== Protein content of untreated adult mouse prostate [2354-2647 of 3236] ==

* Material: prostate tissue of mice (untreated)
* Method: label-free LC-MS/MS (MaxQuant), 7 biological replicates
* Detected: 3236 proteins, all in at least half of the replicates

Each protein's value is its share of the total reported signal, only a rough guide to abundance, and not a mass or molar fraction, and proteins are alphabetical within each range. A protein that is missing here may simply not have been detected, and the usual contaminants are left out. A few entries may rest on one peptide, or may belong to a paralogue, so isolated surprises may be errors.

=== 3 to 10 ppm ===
* Abcf3 (ATP-binding cassette sub-family F member 3)
* Abhd16a (Phosphatidylserine lipase ABHD16A)
* Acin1 (Apoptotic chromatin condensation inducer in the nucleus)
* Acot7 (Cytosolic acyl coenzyme A thioester hydrolase)
* Acp6 (Lysophosphatidic acid phosphatase type 6)
* Acy1 (Aminoacylase-1)
* Acyp2 (Acylphosphatase-2)
* Adprh (ADP-ribosylhydrolase ARH1)
* Adss1 (Adenylosuccinate synthetase isozyme 1)
* Adss2 (Adenylosuccinate synthetase isozyme 2)
* Afg3l2 (Mitochondrial inner membrane m-AAA protease component AFG3L2)
* Akap4 (A-kinase anchor protein 4)
* Akr1e2 (1,5-anhydro-D-fructose reductase)
* Alg3 (Dol-P-Man:Man(5)GlcNAc(2)-PP-Dol alpha-1,3-mannosyltransferase)
* Alg8 (Dolichyl pyrophosphate Glc1Man9GlcNAc2 alpha-1,3-glucosyltransferase)
* Ano10 (Anoctamin-10)
* Ap1m1 (AP-1 complex subunit mu-1)
* Ap1s3 (AP-1 complex subunit sigma-3)
* Appl1 (DCC-interacting protein 13-alpha)
* Appl2 (DCC-interacting protein 13-beta)
* Arpc1a (Actin-related protein 2/3 complex subunit 1A)
* Atp6ap1 (V-type proton ATPase subunit S1)
* Bag1 (BAG family molecular chaperone regulator 1)
* Bcas2 (Pre-mRNA-splicing factor SPF27)
* Bdh1 (D-beta-hydroxybutyrate dehydrogenase, mitochondrial)
* Bdh2 (Dehydrogenase/reductase SDR family member 6)
* Bin1 (Myc box-dependent-interacting protein 1)
* Bpnt2 (Golgi-resident adenosine 3',5'-bisphosphate 3'-phosphatase)
* Brcc3 (Lys-63-specific deubiquitinase BRCC36)
* Bri3bp (BRI3-binding protein)
* Cacna2d1 (Voltage-dependent calcium channel subunit alpha-2/delta-1)
* Cadm1 (Cell adhesion molecule 1)
* Casp3 (Caspase-3)
* Cast (Calpastatin)
* Cbs (Cystathionine beta-synthase)
* Ccar1 (Cell division cycle and apoptosis regulator protein 1)
* Ccdc51 (Mitochondrial potassium channel)
* Cdc5l (Cell division cycle 5-like protein)
* Ceacam2 (Cell adhesion molecule CEACAM2)
* Chad (Chondroadherin)
* Chchd6 (MICOS complex subunit Mic25)
* Chd4 (Chromodomain-helicase-DNA-binding protein 4)
* Chmp2b (Charged multivesicular body protein 2b)
* Chordc1 (Cysteine and histidine-rich domain-containing protein 1)
* Clip1 (CAP-Gly domain-containing linker protein 1)
* Cnp (2',3'-cyclic-nucleotide 3'-phosphodiesterase)
* Cog1 (Conserved oligomeric Golgi complex subunit 1)
* Cog2 (Conserved oligomeric Golgi complex subunit 2)
* Cog5 (Conserved oligomeric Golgi complex subunit 5)
* Cog6 (Conserved oligomeric Golgi complex subunit 6)
* Cog8 (Conserved oligomeric Golgi complex subunit 8)
* Col14a1 (Collagen alpha-1(XIV) chain)
* Col4a1 (Collagen alpha-1(IV) chain)
* Col4a2 (Collagen alpha-2(IV) chain)
* Col5a1 (Collagen alpha-1(V) chain)
* Colgalt1 (Procollagen galactosyltransferase 1)
* Coro7 (Coronin-7)
* Cpne1 (Copine-1)
* Crot (Peroxisomal carnitine O-octanoyltransferase)
* Ctnna2 (Catenin alpha-2)
* Cul3 (Cullin-3)
* Cux1 (Protein CASP)
* Cwh43 (PGAP2-interacting protein)
* Cygb (Cytoglobin)
* Dcaf8 (DDB1- and CUL4-associated factor 8)
* Dctn6 (Dynactin subunit 6)
* Ddx19a (ATP-dependent RNA helicase DDX19A)
* Ddx21 (Nucleolar RNA helicase 2)
* Ddx39a (ATP-dependent RNA helicase DDX39A)
* Derl1 (Derlin-1)
* Dhrs7b (Dehydrogenase/reductase SDR family member 7B)
* Dkc1 (H/ACA ribonucleoprotein complex subunit DKC1)
* Dnajb1 (DnaJ homolog subfamily B member 1)
* Dnajc1 (DnaJ homolog subfamily C member 1)
* Ech1 (Delta(3,5)-Delta(2,4)-dienoyl-CoA isomerase, mitochondrial)
* Ehf (ETS homologous factor)
* Emilin1 (EMILIN-1)
* Emp2 (Epithelial membrane protein 2)
* Enah (Protein enabled homolog)
* Epas1 (Endothelial PAS domain-containing protein 1)
* Epb41l2 (Band 4.1-like protein 2)
* Esrp1 (Epithelial splicing regulatory protein 1)
* Extl2 (Exostosin-like 2)
* Fahd1 (Oxaloacetate tautomerase FAHD1, mitochondrial)
* Fam210a (Protein FAM210A)
* Fbxw11 (F-box/WD repeat-containing protein 11)
* Fetub (Fetuin-B)
* Fip1l1 (Pre-mRNA 3'-end-processing factor FIP1)
* Flad1 (FAD synthase)
* Flii (Protein flightless-1 homolog)
* Fmo5 (Flavin-containing monooxygenase 5)
* Fnta (Protein farnesyltransferase/geranylgeranyltransferase type-1 subunit alpha)
* Folh1 (Glutamate carboxypeptidase 2)
* Fundc2 (FUN14 domain-containing protein 2)
* Galnt2 (Polypeptide N-acetylgalactosaminyltransferase 2)
* Gas6 (Growth arrest-specific protein 6)
* Gatd1 (Glutamine amidotransferase-like class 1 domain-containing protein 1)
* Gbe1 (1,4-alpha-glucan-branching enzyme)
* Gclc (Glutamate--cysteine ligase catalytic subunit)
* Gga1 (ADP-ribosylation factor-binding protein GGA1)
* Ggct (Gamma-glutamylcyclotransferase)
* Ggh (Gamma-glutamyl hydrolase)
* Gigyf2 (GRB10-interacting GYF protein 2)
* Gla (Alpha-galactosidase A)
* Glipr2 (Golgi-associated plant pathogenesis-related protein 1)
* Gm2a (Ganglioside GM2 activator)
* Gmpr (GMP reductase 1)
* Gnmt (Glycine N-methyltransferase)
* Gsk3b (Glycogen synthase kinase-3 beta)
* Gtpbp1 (GTP-binding protein 1)
* Gyg1 (Glycogenin-1)
* H2-Ab1 (H-2 class II histocompatibility antigen, A-Q beta chain)
* Hcfc1 (Host cell factor 1)
* Hddc2 (5'-deoxynucleotidase HDDC2)
* Hikeshi (Protein Hikeshi)
* Hip1r (Huntingtin-interacting protein 1-related protein)
* Hspa12a (Heat shock 70 kDa protein 12A)
* Htatip2 (Protein HTATIP2)
* Huwe1 (E3 ubiquitin-protein ligase HUWE1)
* Hypk (Huntingtin-interacting protein K)
* Iah1 (Isoamyl acetate-hydrolyzing esterase 1 homolog)
* Ift20 (Intraflagellar transport protein 20 homolog)
* Impdh1 (Inosine-5'-monophosphate dehydrogenase 1)
* Irf3 (Interferon regulatory factor 3)
* Irgm1 (Immunity-related GTPase family M protein 1)
* Jchain (Immunoglobulin J chain)
* Jmjd8 (JmjC domain-containing protein 8)
* Kpna6 (Importin subunit alpha-7)
* L2hgdh (L-2-hydroxyglutarate dehydrogenase, mitochondrial)
* Lama2 (Laminin subunit alpha-2)
* Larp1 (La-related protein 1)
* Lbr (Delta(14)-sterol reductase LBR)
* Lgals7 (Galectin-7)
* Lgals9 (Galectin-9)
* Lmf1 (Lipase maturation factor 1)
* Lrba (Lipopolysaccharide-responsive and beige-like anchor protein)
* Lrch4 (Leucine-rich repeat and calponin homology domain-containing protein 4)
* Lrrc57 (Leucine-rich repeat-containing protein 57)
* Lrrfip1 (Leucine-rich repeat flightless-interacting protein 1)
* Lsm14a (Protein LSM14 homolog A)
* Lsr (Lipolysis-stimulated lipoprotein receptor)
* Lss (Lanosterol synthase)
* Lyve1 (Lymphatic vessel endothelial hyaluronic acid receptor 1)
* Man2c1 (Alpha-mannosidase 2C1)
* Map3k20 (Mitogen-activated protein kinase kinase kinase 20)
* Mapk9 (Mitogen-activated protein kinase 9)
* Mapre2 (Microtubule-associated protein RP/EB family member 2)
* Memo1 (Protein MEMO1)
* Mfge8 (Lactadherin)
* Mlycd (Malonyl-CoA decarboxylase, mitochondrial)
* Mocs3 (Adenylyltransferase and sulfurtransferase MOCS3)
* Mon2 (Protein MON2 homolog)
* Mpp7 (MAGUK p55 subfamily member 7)
* Mta2 (Metastasis-associated protein MTA2)
* Mtfr1l (Mitochondrial fission regulator 1-like)
* Mup3 (Major urinary protein 3)
* Myadm (Myeloid-associated differentiation marker)
* Myo6 (Unconventional myosin-VI)
* Myof (Myoferlin)
* Naa11 (N-alpha-acetyltransferase 11)
* Ncam1 (Neural cell adhesion molecule 1)
* Ncdn (Neurochondrin)
* Nckap1 (Nck-associated protein 1)
* Ndrg2 (Protein NDRG2)
* Nek7 (Serine/threonine-protein kinase Nek7)
* Nln (Neurolysin, mitochondrial)
* Nqo1 (NAD(P)H dehydrogenase [quinone] 1)
* Nsdhl (Sterol-4-alpha-carboxylate 3-dehydrogenase, decarboxylating)
* Nsun2 (RNA cytosine C(5)-methyltransferase NSUN2)
* Ntmt1 (N-terminal Xaa-Pro-Lys N-methyltransferase 1)
* Nub1 (NEDD8 ultimate buster 1)
* Nudt9 (ADP-ribose pyrophosphatase, mitochondrial)
* Nup155 (Nuclear pore complex protein Nup155)
* Nup43 (Nucleoporin Nup43)
* Nup62 (Nuclear pore glycoprotein p62)
* Nup93 (Nuclear pore complex protein Nup93)
* Orm1 (Alpha-1-acid glycoprotein 1)
* Pcmtd1 (Protein-L-isoaspartate O-methyltransferase domain-containing protein 1)
* Pcna (Proliferating cell nuclear antigen)
* Pcyt1a (Choline-phosphate cytidylyltransferase A)
* Pde6d (Retinal rod rhodopsin-sensitive cGMP 3',5'-cyclic phosphodiesterase subunit delta)
* Pdlim2 (PDZ and LIM domain protein 2)
* Pdzk1 (Na(+)/H(+) exchange regulatory cofactor NHE-RF3)
* Pex14 (Peroxisomal membrane protein PEX14)
* Pip4k2c (Phosphatidylinositol 5-phosphate 4-kinase type-2 gamma)
* Pitrm1 (Presequence protease, mitochondrial)
* Pkp4 (Plakophilin-4)
* Plcb3 (1-phosphatidylinositol 4,5-bisphosphate phosphodiesterase beta-3)
* Plcd1 (1-phosphatidylinositol 4,5-bisphosphate phosphodiesterase delta-1)
* Plekhs1 (Pleckstrin homology domain-containing family S member 1)
* Pmpca (Mitochondrial-processing peptidase subunit alpha)
* Pnn (Pinin)
* Ppp5c (Serine/threonine-protein phosphatase 5)
* Prkaa1 (5'-AMP-activated protein kinase catalytic subunit alpha-1)
* Prnp (Major prion protein)
* Pros1 (Vitamin K-dependent protein S)
* Prpf40a (Pre-mRNA-processing factor 40 homolog A)
* Psca (Prostate stem cell antigen)
* Psmb9 (Proteasome subunit beta type-9)
* Ptges2 (Prostaglandin E synthase 2)
* Ptgfrn (Prostaglandin F2 receptor negative regulator)
* Ptgis (Prostacyclin synthase)
* Ptrhd1 (Putative peptidyl-tRNA hydrolase PTRHD1)
* Rab27a (Ras-related protein Rab-27A)
* Rab3gap1 (Rab3 GTPase-activating protein catalytic subunit)
* Rab4b (Ras-related protein Rab-4B)
* Rabl6 (Rab-like protein 6)
* Rad21 (Double-strand-break repair protein rad21 homolog)
* Rbm17 (Splicing factor 45)
* Rcn3 (Reticulocalbin-3)
* Rmdn3 (Regulator of microtubule dynamics protein 3)
* Rp2 (Protein XRP2)
* Rps6ka3 (Ribosomal protein S6 kinase alpha-3)
* Rraga (Ras-related GTP-binding protein A)
* Rragc (Ras-related GTP-binding protein C)
* Rras2 (Ras-related protein R-Ras2)
* Rsl1d1 (Ribosomal L1 domain-containing protein 1)
* Rufy1 (RUN and FYVE domain-containing protein 1)
* Sardh (Sarcosine dehydrogenase, mitochondrial)
* Scfd2 (Sec1 family domain-containing protein 2)
* Scrn3 (Secernin-3)
* Scyl2 (SCY1-like protein 2)
* Sec14l2 (SEC14-like protein 2)
* Sel1l3 (Protein sel-1 homolog 3)
* Septin9 (Septin-9)
* Serpinb8 (Serpin B8)
* Setd3 (Actin-histidine N-methyltransferase)
* Sgsm3 (Small G protein signaling modulator 3)
* Sh3glb2 (Endophilin-B2)
* Slc22a1 (Solute carrier family 22 member 1)
* Slc25a22 (Mitochondrial glutamate carrier 1)
* Slc27a4 (Long-chain fatty acid transport protein 4)
* Slc2a1 (Solute carrier family 2, facilitated glucose transporter member 1)
* Slc35f6 (Solute carrier family 35 member F6)
* Slc44a1 (Choline transporter-like protein 1)
* Slc7a8 (Large neutral amino acids transporter small subunit 2)
* Smarca4 (SWI/SNF-related matrix-associated actin-dependent regulator of chromatin subfamily A member 4)
* Smc1a (Structural maintenance of chromosomes protein 1A)
* Smc3 (Structural maintenance of chromosomes protein 3)
* Sms (Spermine synthase)
* Snrnp40 (U5 small nuclear ribonucleoprotein 40 kDa protein)
* Son (Protein SON)
* Spag7 (Sperm-associated antigen 7)
* Sptlc2 (Serine palmitoyltransferase 2)
* Sra1 (Steroid receptor RNA activator 1)
* Srpk2 (SRSF protein kinase 2)
* Ssrp1 (FACT complex subunit SSRP1)
* St14 (Suppressor of tumorigenicity 14 protein homolog)
* Stambp (STAM-binding protein)
* Stat3 (Signal transducer and activator of transcription 3)
* Strn3 (Striatin-3)
* Stx6 (Syntaxin-6)
* Stxbp1 (Syntaxin-binding protein 1)
* Stxbp3 (Syntaxin-binding protein 3)
* Supt5h (Transcription elongation factor SPT5)
* Surf1 (Surfeit locus protein 1)
* Syn2 (Synapsin-2)
* Tbc1d15 (TBC1 domain family member 15)
* Tbcd (Tubulin-specific chaperone D)
* Tfam (Transcription factor A, mitochondrial)
* Thyn1 (Thymocyte nuclear protein 1)
* Tmem126a (Transmembrane protein 126A)
* Tmem167b (Protein kish-B)
* Tmx2 (Thioredoxin-related transmembrane protein 2)
* Tom1 (Target of Myb1 membrane trafficking protein)
* Top2b (DNA topoisomerase 2-beta)
* Tp53rkb (EKC/KEOPS complex subunit Tp53rkb)
* Tra2a (Transformer-2 protein homolog alpha)
* Tradd (Tumor necrosis factor receptor type 1-associated DEATH domain protein)
* Trim25 (E3 ubiquitin/ISG15 ligase TRIM25)
* Tspan14 (Tetraspanin-14)
* Ttc1 (Tetratricopeptide repeat protein 1)
* Ttll12 (Tubulin--tyrosine ligase-like protein 12)
* Tubb3 (Tubulin beta-3 chain)
* Uba52 (Ubiquitin-ribosomal protein eL40 fusion protein)
* Ube3a (Ubiquitin-protein ligase E3A)
* Ubtf (Nucleolar transcription factor 1)
* Ubxn7 (UBX domain-containing protein 7)
* Uck1 (Uridine-cytidine kinase 1)
* Upk1a (Uroplakin-1a)
* Urah (5-hydroxyisourate hydrolase)
* Usp4 (Ubiquitin carboxyl-terminal hydrolase 4)
* Vamp4 (Vesicle-associated membrane protein 4)
* Vamp7 (Vesicle-associated membrane protein 7)
* Vat1l (Synaptic vesicle membrane protein VAT-1 homolog-like)
* Vmac (Vimentin-type intermediate filament-associated coiled-coil protein)
* Vps45 (Vacuolar protein sorting-associated protein 45)
* Vps4a (Vacuolar protein sorting-associated protein 4A)
* Vps4b (Vacuolar protein sorting-associated protein 4B)
* Wdr13 (WD repeat-containing protein 13)
* Wdr77 (Methylosome protein WDR77)
* Xrcc6 (X-ray repair cross-complementing protein 6)
* Yap1 (Transcriptional coactivator YAP1)
* Zpr1 (Zinc finger protein ZPR1)